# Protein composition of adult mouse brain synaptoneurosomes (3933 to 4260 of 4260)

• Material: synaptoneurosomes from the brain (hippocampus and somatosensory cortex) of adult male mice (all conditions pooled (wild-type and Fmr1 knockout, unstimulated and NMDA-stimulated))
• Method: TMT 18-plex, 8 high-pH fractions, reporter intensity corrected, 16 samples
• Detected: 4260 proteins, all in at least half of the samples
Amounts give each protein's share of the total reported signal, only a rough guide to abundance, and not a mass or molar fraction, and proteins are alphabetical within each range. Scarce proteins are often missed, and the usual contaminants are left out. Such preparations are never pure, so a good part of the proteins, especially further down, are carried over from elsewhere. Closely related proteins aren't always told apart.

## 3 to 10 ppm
• Ahctf1 (Protein ELYS)  usual location: chromosome and centromere
• Ankrd13d (Ankyrin repeat domain-containing protein 13D)  usual location: cell membrane and late endosome
• Ap3s2 (AP-3 complex subunit sigma-2)  usual location: Golgi and cytoplasmic vesicle membrane
• Arhgef26 (Rho guanine nucleotide exchange factor 26)
• Arih2 (E3 ubiquitin-protein ligase ARIH2)  usual location: nucleus and cytoplasm
• Ccdc28b (Coiled-coil domain-containing protein 28B)  usual location: cytoplasm and cytoskeleton
• Ccdc9 (Coiled-coil domain-containing protein 9)
• Cds1 (Phosphatidate cytidylyltransferase 1)  usual location: endoplasmic reticulum
• Cfap36 (Cilia- and flagella-associated protein 36)  usual location: nucleus and cytoplasm
• Chid1 (Chitinase domain-containing protein 1)  usual location: secreted and lysosome
• Clstn3 (Calsyntenin-3)  usual location: postsynaptic cell membrane and endoplasmic reticulum
• Cyth3 (Cytohesin-3)  usual location: cytoplasm and cytosol
• Dctn6 (Dynactin subunit 6)  usual location: cytoplasm and cytoskeleton
• Ddn (Dendrin)  usual location: cell projection and dendritic spine membrane
• Dgkh (Diacylglycerol kinase eta)  usual location: cytoplasm and cell membrane
• Dock10 (Dedicator of cytokinesis protein 10)  usual location: nucleus and cytoplasm
• Eif2b5 (Translation initiation factor eIF2B subunit epsilon)  usual location: cytoplasm and cytosol
• Elp4 (Elongator complex protein 4)  usual location: cytoplasm and nucleus
• Ephb6 (Ephrin type-B receptor 6)  usual location: cell membrane and secreted
• Fam219a (Protein FAM219A)
• Fat1 (FAT atypical cadherin 1)
• Fcho2 (F-BAR domain only protein 2)  usual location: membrane and clathrin-coated pit
• Fchsd2 (F-BAR and double SH3 domains protein 2)  usual location: cytoplasm and cell junction
• Gale (UDP-glucose 4-epimerase)
• Gatm (Glycine amidinotransferase, mitochondrial)  usual location: mitochondrion
• Glipr2 (Golgi-associated plant pathogenesis-related protein 1)  usual location: Golgi
• Gosr1 (Golgi SNAP receptor complex member 1)  usual location: Golgi
• Gstt1 (Glutathione S-transferase theta-1)  usual location: cytoplasm and nucleus
• Htra1 (Serine protease HTRA1)  usual location: cell membrane and secreted
• Ilvbl (2-hydroxyacyl-CoA lyase 2)  usual location: endoplasmic reticulum
• Lrba (Lipopolysaccharide-responsive and beige-like anchor protein)  usual location: cell membrane and endoplasmic reticulum
• Lrrc8d (Volume-regulated anion channel subunit LRRC8D)  usual location: cell membrane and endoplasmic reticulum
• Map4k2 (Mitogen-activated protein kinase kinase kinase kinase 2)  usual location: cytoplasm and basolateral cell membrane
• Mdga1 (MAM domain-containing glycosylphosphatidylinositol anchor protein 1)  usual location: cell membrane
• Mib1 (E3 ubiquitin-protein ligase MIB1)  usual location: cytoplasm and cytoskeleton
• Mib2 (E3 ubiquitin-protein ligase MIB2)  usual location: cytoplasm and endosome
• Miga1 (Mitoguardin 1)  usual location: mitochondrion
• Mrpl10 (Large ribosomal subunit protein uL10m)  usual location: mitochondrion
• Mrps5 (Small ribosomal subunit protein uS5m)  usual location: mitochondrion
• Mta1 (Metastasis-associated protein MTA1)  usual location: nucleus and cytoplasm
• Mta2 (Metastasis-associated protein MTA2)  usual location: nucleus
• Mtatp6 (ATP synthase F(0) complex subunit a)  usual location: mitochondrion
• Neto2 (Neuropilin and tolloid-like protein 2)  usual location: cell membrane
• Nipbl (Nipped-B-like protein)  usual location: nucleus and chromosome
• Nptx2 (Neuronal pentraxin-2)  usual location: secreted
• Nqo1 (NAD(P)H dehydrogenase [quinone] 1)  usual location: cytoplasm and cytosol
• Ntmt1 (N-terminal Xaa-Pro-Lys N-methyltransferase 1)  usual location: nucleus
• Pcnx1 (Pecanex-like protein 1)  usual location: membrane
• Pdyn (Proenkephalin-B)
• Plscr3 (Phospholipid scramblase 3)  usual location: mitochondrion and nucleus
• Pomgnt2 (Protein O-linked-mannose beta-1,4-N-acetylglucosaminyltransferase 2)  usual location: endoplasmic reticulum
• Prkab1 (5'-AMP-activated protein kinase subunit beta-1)
• Ptpn2 (Tyrosine-protein phosphatase non-receptor type 2)  usual location: endoplasmic reticulum and nucleus
• Rabep2 (Rab GTPase-binding effector protein 2)  usual location: cytoplasm and early endosome
• Rasa1 (Ras GTPase-activating protein 1)
• Rhobtb2/Rhobtb1 (Rho-related BTB domain-containing protein 2)
• Sardh (Sarcosine dehydrogenase, mitochondrial)  usual location: mitochondrion
• Sart1 (U4/U6.U5 tri-snRNP-associated protein 1)  usual location: nucleus
• Sdhaf2 (Succinate dehydrogenase assembly factor 2, mitochondrial)  usual location: mitochondrion
• Sec23b (Protein transport protein Sec23B)  usual location: cytoplasmic vesicle and copii-coated vesicle membrane
• Srp54 (Signal recognition particle subunit SRP54)  usual location: nucleus and cytoplasm
• Strbp (Spermatid perinuclear RNA-binding protein)  usual location: cytoplasm and cytoskeleton
• Tab1 (TGF-beta-activated kinase 1 and MAP3K7-binding protein 1)  usual location: cytoplasm and cytosol
• Tbc1d9b (TBC1 domain family member 9B)  usual location: membrane
• Tcf20 (Transcription factor 20)  usual location: nucleus
• Tmem160 (Transmembrane protein 160)  usual location: mitochondrion
• Tpp1 (Tripeptidyl-peptidase 1)  usual location: lysosome and melanosome
• Tsnax (Translin-associated protein X)  usual location: cytoplasm and perinuclear region
• Ttc39b (Tetratricopeptide repeat protein 39B)
• Ube3c (Ubiquitin-protein ligase E3C)
• Ube4b (Ubiquitin conjugation factor E4 B)  usual location: cytoplasm and nucleus
• Ufl1 (E3 UFM1-protein ligase 1)  usual location: endoplasmic reticulum and cytoplasm
• Unc5d (Netrin receptor UNC5D)  usual location: cell membrane
• Urod (Uroporphyrinogen decarboxylase)  usual location: cytoplasm and cytosol
• Usp4 (Ubiquitin carboxyl-terminal hydrolase 4)  usual location: cytoplasm and nucleus
• Wbp11 (WW domain-binding protein 11)  usual location: nucleus and cytoplasm
• Wdr81 (WD repeat-containing protein 81)  usual location: early endosome membrane and late endosome membrane
• Xkr6 (XK-related protein 6)  usual location: cell membrane
• Xpr1 (Solute carrier family 53 member 1)  usual location: cell membrane
• Zmynd8 (Zinc finger, MYND-type containing 8)

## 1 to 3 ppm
• Aaas (Aladin)  usual location: nucleus and nuclear pore complex
• Aacs (Acetoacetyl-CoA synthetase)  usual location: cytoplasm and cytosol
• Abca8b (ABC-type organic anion transporter ABCA8B)  usual location: cell membrane and basolateral cell membrane
• Abcb10 (ATP-binding cassette sub-family B member 10, mitochondrial)  usual location: mitochondrion
• Abcd2 (ATP-binding cassette sub-family D member 2)  usual location: peroxisome
• Abcf1 (ATP-binding cassette sub-family F member 1)  usual location: cytoplasm and nucleus
• Abraxas2 (BRISC complex subunit Abraxas 2)  usual location: cytoplasm and nucleus
• Abtb2 (Ankyrin repeat and BTB/POZ domain-containing protein 2)
• Acyp2 (Acylphosphatase-2)
• Adcy3 (Adenylate cyclase type 3)  usual location: cell membrane and cell projection
• Adpgk (ADP-dependent glucokinase)  usual location: secreted
• Akap6 (A-kinase anchor protein 6)
• Alpl (Alkaline phosphatase, tissue-nonspecific isozyme)  usual location: cell membrane and extracellular vesicle membrane
• Amer3 (APC membrane recruitment protein 3)  usual location: cell membrane
• Ampd3 (AMP deaminase 3)
• Amt (Aminomethyltransferase, mitochondrial)  usual location: mitochondrion
• Ankmy2 (Ankyrin repeat and MYND domain-containing protein 2)  usual location: cell projection and cilium
• Ankrd46 (Ankyrin repeat domain-containing protein 46)  usual location: membrane
• Anks1a (Ankyrin repeat and SAM domain-containing protein 1A)  usual location: cytoplasm and cell projection
• Araf (Serine/threonine-protein kinase A-Raf)
• Arhgef1 (Rho guanine nucleotide exchange factor 1)  usual location: cytoplasm and membrane
• Arid1a (AT-rich interactive domain-containing protein 1A)  usual location: nucleus
• Armcx3 (Armadillo repeat-containing X-linked protein 3)  usual location: mitochondrion and cytoplasm
• Azi2 (5-azacytidine-induced protein 2)  usual location: cytoplasm
• Bag4 (BAG family molecular chaperone regulator 4)  usual location: cytoplasm
• Birc2 (Baculoviral IAP repeat-containing protein 2)  usual location: cytoplasm and nucleus
• Carhsp1 (Calcium-regulated heat stable protein 1)  usual location: cytoplasm and p-body
• Cc2d1b (Coiled-coil and C2 domain-containing protein 1B)  usual location: nucleus
• Ccdc91 (Coiled-coil domain-containing protein 91)  usual location: membrane and Golgi
• Ccm2 (Cerebral cavernous malformations protein 2 homolog)  usual location: cytoplasm
• Cdk18 (Cyclin-dependent kinase 18)
• Chrna4 (Neuronal acetylcholine receptor subunit alpha-4)  usual location: synaptic cell membrane and cell membrane
• Coil (Coilin)  usual location: nucleus and cajal body
• Commd1 (COMM domain-containing protein 1)  usual location: nucleus and cytoplasm
• Crppa (D-ribitol-5-phosphate cytidylyltransferase)  usual location: cytoplasm and cytosol
• Crtac1 (Cartilage acidic protein 1)  usual location: secreted and extracellular space
• Csad (Cysteine sulfinic acid decarboxylase)
• Ctu2 (Cytoplasmic tRNA 2-thiolation protein 2)  usual location: cytoplasm
• Cuedc2 (CUE domain-containing protein 2)  usual location: cytoplasm and nucleus
• Dap3 (Small ribosomal subunit protein mS29)  usual location: mitochondrion
• Deptor (DEP domain-containing mTOR-interacting protein)  usual location: lysosome
• Dscaml1 (Cell adhesion molecule DSCAML1)  usual location: cell membrane and synapse
• Ece1 (Endothelin-converting enzyme 1)  usual location: cell membrane
• Ecsit (Evolutionarily conserved signaling intermediate in Toll pathway, mitochondrial)  usual location: cytoplasm and nucleus
• Eif1b (Eukaryotic translation initiation factor 1b)
• Eif3f (Eukaryotic translation initiation factor 3 subunit F)  usual location: cytoplasm
• Exoc6 (Exocyst complex component 6)  usual location: cytoplasm and perinuclear region
• Fbxl18 (F-box and leucine-rich repeat protein 18)
• Fbxo21 (F-box only protein 21)
• Fkbp15 (FK506-binding protein 15)  usual location: cytoplasm and cell projection
• Gabrg1 (Gamma-aminobutyric acid receptor subunit gamma-1)  usual location: postsynaptic cell membrane and cell membrane
• Gatb (Glutamyl-tRNA(Gln) amidotransferase subunit B, mitochondrial)  usual location: mitochondrion
• Gatc (Glutamyl-tRNA(Gln) amidotransferase subunit C, mitochondrial)  usual location: mitochondrion
• Ggact (Gamma-glutamylaminecyclotransferase)
• Gigyf1 (GRB10-interacting GYF protein 1)
• Glmn (Glomulin)
• Gnl3 (Guanine nucleotide-binding protein-like 3)  usual location: nucleus and nucleolus
• Golph3 (Golgi phosphoprotein 3)  usual location: Golgi and mitochondrion
• Hopx (Homeodomain-only protein)  usual location: nucleus and cytoplasm
• Il1rap (Interleukin-1 receptor accessory protein)  usual location: cell membrane and secreted
• Inpp4b (Type II inositol 3,4-bisphosphate 4-phosphatase)
• Inpp5e (Phosphatidylinositol polyphosphate 5-phosphatase type IV)  usual location: cytoplasm and cytoskeleton
• Iqcb1 (IQ calmodulin-binding motif-containing protein 1)  usual location: cytoplasm and cytoskeleton
• Irs2 (Insulin receptor substrate 2)  usual location: cytoplasm and cytosol
• Kcmf1 (E3 ubiquitin-protein ligase KCMF1)  usual location: cytoplasm and late endosome
• Kcna3 (Potassium voltage-gated channel subfamily A member 3)  usual location: cell membrane
• Lrfn2 (Leucine-rich repeat and fibronectin type-III domain-containing protein 2)  usual location: membrane and synapse
• Lrrc75a (Leucine-rich repeat-containing protein 75A)
• Lsm3 (U6 snRNA-associated Sm-like protein LSm3)  usual location: nucleus
• Lsm5 (U6 snRNA-associated Sm-like protein LSm5)  usual location: nucleus
• Lsm7 (U6 snRNA-associated Sm-like protein LSm7)  usual location: nucleus
• Lzic (Protein LZIC)
• Mapk14 (Mitogen-activated protein kinase 14)  usual location: cytoplasm and nucleus
• Megf10 (Multiple epidermal growth factor-like domains protein 10)  usual location: cell membrane and cell projection
• Miga2 (Mitoguardin 2)  usual location: mitochondrion
• Mon1a (Vacuolar fusion protein MON1 homolog A)
• Mrpl43 (Large ribosomal subunit protein mL43)  usual location: mitochondrion
• Mrps34 (Small ribosomal subunit protein mS34)  usual location: mitochondrion
• Myo9a (Unconventional myosin-IXa)  usual location: membrane and cytoplasm
• Naa25 (N-alpha-acetyltransferase 25, NatB auxiliary subunit)  usual location: cytoplasm
• Naprt (Nicotinate phosphoribosyltransferase)  usual location: cytoplasm and cytosol
• Ncoa7 (Nuclear receptor coactivator 7)  usual location: nucleus
• Ndufaf6 (NADH dehydrogenase (ubiquinone) complex I, assembly factor 6)  usual location: mitochondrion
• Nfix (Nuclear factor 1 X-type)  usual location: nucleus
• Nol11 (Nucleolar protein 11)  usual location: nucleus and nucleolus
• Notch1/Notch3 (Neurogenic locus notch homolog protein 1)  usual location: cell membrane and late endosome membrane
• Nub1 (NEDD8 ultimate buster 1)  usual location: nucleus
• Nudt18 (8-oxo-dGDP phosphatase NUDT18)
• Nup107 (Nuclear pore complex protein Nup107)  usual location: nucleus and nuclear pore complex
• Nup188 (Nucleoporin NUP188)  usual location: nucleus and nuclear pore complex
• Nup54 (Nuclear pore complex protein Nup54)  usual location: nucleus and nuclear pore complex
• Osbp2 (Oxysterol-binding protein 2)  usual location: membrane and cytoplasmic vesicle
• Osbpl11 (Oxysterol-binding protein-related protein 11)  usual location: late endosome membrane and Golgi
• Oxsm (3-oxoacyl-[acyl-carrier-protein] synthase, mitochondrial)  usual location: mitochondrion
• Pak6 (Serine/threonine-protein kinase PAK 6)  usual location: cytoplasm and nucleus
• Pcmtd1 (Protein-L-isoaspartate O-methyltransferase domain-containing protein 1)  usual location: cytoplasm and membrane
• Phospho1 (Phosphoethanolamine/phosphocholine phosphatase)  usual location: extracellular vesicle
• Pigs (GPI-anchor transamidase component PIGS)  usual location: endoplasmic reticulum
• Pik3cb (Phosphatidylinositol 4,5-bisphosphate 3-kinase catalytic subunit beta isoform)  usual location: cytoplasm and nucleus
• Pir (Pirin)  usual location: nucleus and cytoplasm
• Plin3 (Perilipin-3)  usual location: lipid droplet and endosome membrane
• Plpp7 (Inactive phospholipid phosphatase 7)  usual location: nucleus and endoplasmic reticulum
• Plppr1 (Phospholipid phosphatase-related protein type 1)  usual location: cell membrane and cell projection
• Polr2a (DNA-directed RNA polymerase II subunit RPB1)  usual location: nucleus and cytoplasm
• Ppp2r2c (Serine/threonine-protein phosphatase 2A 55 kDa regulatory subunit B gamma isoform)
• Prpf3 (U4/U6 small nuclear ribonucleoprotein Prp3)  usual location: nucleus
• Prph (Peripherin)  usual location: cytoplasm and cytoskeleton
• Psd2 (PH and SEC7 domain-containing protein 2)  usual location: cell membrane and cell projection
• Psme2 (Proteasome activator complex subunit 2)
• Ptpn5 (Tyrosine-protein phosphatase non-receptor type 5)  usual location: endoplasmic reticulum and cytoplasm
• Pum1/Pum2 (Pumilio homolog 1)  usual location: cytoplasm and p-body
• Pym1 (Partner of Y14 and mago)  usual location: cytoplasm and nucleus
• Rab27a (Ras-related protein Rab-27A)  usual location: membrane and melanosome
• Rapgef1 (CRK SH3-binding GNRP)
• Rars2 (Probable arginine--tRNA ligase, mitochondrial)  usual location: mitochondrion
• Rela (Transcription factor p65)  usual location: nucleus and cytoplasm
• Retreg3 (Reticulophagy regulator 3)  usual location: endoplasmic reticulum
• Rmnd1 (Required for meiotic nuclear division protein 1 homolog)  usual location: mitochondrion
• Rnf157 (E3 ubiquitin ligase Rnf157)  usual location: cytoplasm
• Rnf31 (E3 ubiquitin-protein ligase RNF31)  usual location: cytoplasm
• Rnf34 (E3 ubiquitin-protein ligase RNF34)  usual location: cell membrane and endomembrane system
• Rpap3 (RNA polymerase II-associated protein 3)
• Rsf1 (Remodeling and spacing factor 1)
• Sacs (Sacsin)  usual location: cytoplasm
• Saraf (Store-operated calcium entry-associated regulatory factor)  usual location: endoplasmic reticulum
• Senp7 (Sentrin-specific protease 7)  usual location: cytoplasm
• Serpina3k/Serpina3n/Serpina3m/… (Serine protease inhibitor A3K)  usual location: secreted
• Sf3a2 (Splicing factor 3A subunit 2)  usual location: nucleus
• Sgpp1 (Sphingosine-1-phosphate phosphatase 1)  usual location: endoplasmic reticulum and cell membrane
• Sh3bp1 (SH3 domain-binding protein 1)  usual location: cell projection and cell junction
• Slc35g2 (Solute carrier family 35 member G2)  usual location: cell membrane and cytoplasmic vesicle
• Smpd1 (Sphingomyelin phosphodiesterase)  usual location: lysosome and lipid droplet
• Snx25 (Sorting nexin 25)
• Spcs2 (Signal peptidase complex subunit 2)  usual location: endoplasmic reticulum
• Spns2 (Sphingosine-1-phosphate transporter SPNS2)  usual location: cell membrane and endosome membrane
• Srp72 (Signal recognition particle subunit SRP72)
• Srpra (Signal recognition particle receptor subunit alpha)  usual location: endoplasmic reticulum
• Ssh2 (Protein phosphatase Slingshot homolog 2)  usual location: cytoplasm and cytoskeleton
• Stard3 (StAR-related lipid transfer protein 3)  usual location: late endosome membrane
• Stim1 (Stromal interaction molecule 1)  usual location: cell membrane and endoplasmic reticulum
• Stt3b (Dolichyl-diphosphooligosaccharide--protein glycosyltransferase subunit STT3B)  usual location: endoplasmic reticulum
• Stx8 (Syntaxin-8)  usual location: membrane
• Syt6 (Synaptotagmin-6)  usual location: cytoplasmic vesicle and secretory vesicle
• Tex2 (Testis-expressed protein 2)  usual location: endoplasmic reticulum and nucleus
• Thoc2 (THO complex subunit 2)  usual location: nucleus and cytoplasm
• Tmem132d (Transmembrane protein 132D)  usual location: membrane
• Tmem222 (Transmembrane protein 222)  usual location: membrane and cell projection
• Tmem271rt (Transmembrane 217, retrotransposed)
• Trrap (Transformation/transcription domain-associated protein)  usual location: nucleus
• Ube4a (Ubiquitin conjugation factor E4 A)  usual location: cytoplasm
• Ubp1 (Upstream-binding protein 1)  usual location: nucleus
• Ubqln4 (Ubiquilin-4)  usual location: nucleus and cytoplasm
• Ubxn4 (UBX domain-containing protein 4)  usual location: endoplasmic reticulum and nucleus
• Umps (Uridine 5'-monophosphate synthase)
• Uprt (Uracil phosphoribosyltransferase homolog)  usual location: cytoplasm and nucleus
• Usp11 (Ubiquitin carboxyl-terminal hydrolase 11)  usual location: nucleus and cytoplasm
• Vezt (Vezatin)  usual location: cell membrane and cell projection
• Vps35l (VPS35 endosomal protein-sorting factor-like)  usual location: membrane and endosome
• Wwox (WW domain-containing oxidoreductase)  usual location: cytoplasm and nucleus
• Ybx3/Ybx2 (Y-box-binding protein 3)  usual location: cytoplasm and nucleus
• Yod1 (Ubiquitin thioesterase OTU1)  usual location: cytoplasm
• Ythdc1 (YTH domain-containing protein 1)  usual location: nucleus
• Zc3h15 (Zinc finger CCCH domain-containing protein 15)  usual location: cytoplasm and nucleus
• Zmynd11 (Zinc finger MYND domain-containing protein 11)  usual location: nucleus and chromosome
• Zw10 (Centromere/kinetochore protein zw10 homolog)  usual location: cytoplasm and endoplasmic reticulum

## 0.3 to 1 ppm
• Adam17 (Disintegrin and metalloproteinase domain-containing protein 17)  usual location: cell membrane and secreted
• Amigo1 (Amphoterin-induced protein 1)  usual location: cell membrane and perikaryon
• Anxa1 (Annexin A1)  usual location: nucleus and cytoplasm
• B3glct (Beta-1,3-glucosyltransferase)  usual location: endoplasmic reticulum
• Bloc1s2 (Biogenesis of lysosome-related organelles complex 1 subunit 2)  usual location: cytoplasm and cytoskeleton
• Btf3 (Transcription factor BTF3)  usual location: cytoplasm and nucleus
• Btrc/Fbxw11 (F-box/WD repeat-containing protein 1A)  usual location: cytoplasm and nucleus
• Camk1g (Calcium/calmodulin-dependent protein kinase type 1G)  usual location: cytoplasm and Golgi
• Ccar2 (Cell cycle and apoptosis regulator protein 2)  usual location: nucleus and cytoplasm
• Clns1a (Methylosome subunit pICln)  usual location: cytoplasm and cytosol
• Cpeb4 (Cytoplasmic polyadenylation element-binding protein 4)  usual location: cytoplasm and cell projection
• Cpne3 (Copine-3)  usual location: nucleus and cytoplasm
• Cpne9 (Copine-9)
• Cul9 (Cullin-9)  usual location: cytoplasm
• Dhx57 (Putative ATP-dependent RNA helicase DHX57)
• Dock1 (Dedicator of cytokinesis protein 1)  usual location: cytoplasm and membrane
• Dpp9 (Dipeptidyl peptidase 9)  usual location: cytoplasm and cytosol
• Drp2 (Dystrophin-related protein 2)  usual location: postsynaptic density and cell projection
• Egln1 (Egl nine homolog 1)  usual location: cytoplasm and nucleus
• Elp5 (Elongator complex protein 5)  usual location: nucleus and cytoplasm
• Fdxr (NADPH:adrenodoxin oxidoreductase, mitochondrial)  usual location: mitochondrion
• Fem1al/Fem1aa (Protein fem-1 homolog A-like)  usual location: mitochondrion and cytoplasm
• Fzd3 (Frizzled-3)  usual location: membrane and cell membrane
• Gnpat (Dihydroxyacetone phosphate acyltransferase)  usual location: peroxisome
• Gprasp2 (G-protein coupled receptor-associated sorting protein 2)
• Grip2 (Glutamate receptor interacting protein 2)
• Heatr5b (HEAT repeat-containing protein 5B)  usual location: cytoplasm and perinuclear region
• Hexa (Beta-hexosaminidase subunit alpha)  usual location: lysosome
• Irf3 (Interferon regulatory factor 3)  usual location: cytoplasm and nucleus
• Jak1 (Tyrosine-protein kinase JAK1)  usual location: endomembrane system
• Kirrel3 (Kin of IRRE-like protein 3)  usual location: cell membrane and cell projection
• Lamtor3 (Ragulator complex protein LAMTOR3)  usual location: late endosome membrane
• Lcp1 (Plastin-2)  usual location: cytoplasm and cytoskeleton
• Lrrc58 (Leucine-rich repeat-containing protein 58)
• Magohb/Magoh (Protein mago nashi homolog 2)  usual location: nucleus
• Mb21d2 (Nucleotidyltransferase MB21D2)
• Niban2 (Protein Niban 2)  usual location: cytoplasm and cytosol
• Nlk (Serine/threonine-protein kinase NLK)  usual location: nucleus and cytoplasm
• Npepl1 (Probable aminopeptidase NPEPL1)
• Otud7b (OTU domain-containing protein 7B)  usual location: cytoplasm and nucleus
• Pik3r2 (Phosphatidylinositol 3-kinase regulatory subunit beta)
• Ppp1r14b (Protein phosphatase 1 regulatory subunit 14B)  usual location: cytoplasm
• Prp4k (Serine/threonine-protein kinase PRP4 homolog)  usual location: nucleus and chromosome
• Rmnd5a (E3 ubiquitin-protein ligase RMND5A)  usual location: nucleus and nucleoplasm
• Rsbn1l (Round spermatid basic protein 1-like)
• Serpinh1 (Serpin H1)  usual location: endoplasmic reticulum
• Sike1 (Suppressor of IKBKE 1)  usual location: cytoplasm
• Skic8 (Superkiller complex protein 8)  usual location: nucleus and cytoplasm
• Slc6a15 (Sodium-dependent neutral amino acid transporter B(0)AT2)  usual location: membrane
• Slc7a1 (High affinity cationic amino acid transporter 1)  usual location: cell membrane
• Smarca4 (SWI/SNF-related matrix-associated actin-dependent regulator of chromatin subfamily A member 4)  usual location: nucleus
• Sos1 (Son of sevenless homolog 1)
• Sptlc2 (Serine palmitoyltransferase 2)  usual location: endoplasmic reticulum
• Stat3 (Signal transducer and activator of transcription 3)  usual location: cytoplasm and nucleus
• Thoc1 (THO complex subunit 1)  usual location: nucleus and nucleoplasm
• Thtpa (Thiamine-triphosphatase)  usual location: cytoplasm
• Tnpo1 (Transportin-1)  usual location: cytoplasm and nucleus
• Tpgs1 (Tubulin polyglutamylase complex subunit 1)  usual location: cytoplasm and cytoskeleton
• Tpmt (Thiopurine S-methyltransferase)  usual location: cytoplasm
• Trak2 (Trafficking protein, kinesin binding 2)
• Unc13c (Protein unc-13 homolog C)  usual location: cytoplasm and membrane
• Usp19 (Ubiquitin carboxyl-terminal hydrolase 19)  usual location: endoplasmic reticulum
• Utrn (Utrophin)
• Wdtc1 (WD and tetratricopeptide repeats protein 1)
• Wwc1 (Protein KIBRA)  usual location: cytoplasm and perinuclear region
• Znf771 (Zinc finger protein 771)  usual location: nucleus

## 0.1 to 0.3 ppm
• Abl1 (Tyrosine-protein kinase ABL1)  usual location: cytoplasm and cytoskeleton
• Atg4b (Cysteine protease ATG4B)  usual location: cytoplasm and cytosol
• Cables1 (CDK5 and ABL1 enzyme substrate 1)  usual location: nucleus and cytoplasm
• Coro6 (Coronin-6)
• Ddx21 (Nucleolar RNA helicase 2)  usual location: nucleus and nucleolus
• Depdc5 (GATOR1 complex protein DEPDC5)  usual location: lysosome and cytoplasm
• Fmr1 (Fragile X messenger ribonucleoprotein 1)  usual location: cytoplasm and cytoplasmic ribonucleoprotein granule
• Gdpgp1 (GDP-D-glucose phosphorylase 1)  usual location: cytoplasm
• Hypk (Huntingtin-interacting protein K)  usual location: nucleus and cytoplasm
• Nudt16/Nudt16l1 (U8 snoRNA-decapping enzyme)  usual location: nucleus and nucleolus
• Pgm2 (Phosphopentomutase)  usual location: cytoplasm and cytosol
• Prkcz (Protein kinase C zeta type)  usual location: cytoplasm and endosome
• Setd2 (Histone-lysine N-methyltransferase SETD2)  usual location: nucleus and chromosome
• Trappc6b (Trafficking protein particle complex subunit 6B)  usual location: Golgi and endoplasmic reticulum
• Wwc2 (Protein WWC2)  usual location: cytoplasm and cytosol

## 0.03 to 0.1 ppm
• Clpx (ATP-dependent clpX-like chaperone, mitochondrial)  usual location: mitochondrion
• Sorcs2 (VPS10 domain-containing receptor SorCS2)  usual location: cell membrane and cell projection